## Nitrososphaera viennensis rpl15e 50S ribosomal protein L15e

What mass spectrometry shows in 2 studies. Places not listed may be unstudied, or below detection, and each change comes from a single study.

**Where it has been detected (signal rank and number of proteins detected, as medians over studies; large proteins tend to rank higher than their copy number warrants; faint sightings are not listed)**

• cultured cells	rank 440 of 1100 (2 studies, 190 to 700)

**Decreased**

• 0.1 mM vs 2 mM inorganic carbon, with catalase [Nitrososphaera viennensis strain EN76 cultures]: 1.7× (n=9)
• 0 mM vs 0.25 mM inorganic carbon, with pyruvate [Nitrososphaera viennensis strain EN76 cultures]: 1.5× (n=5)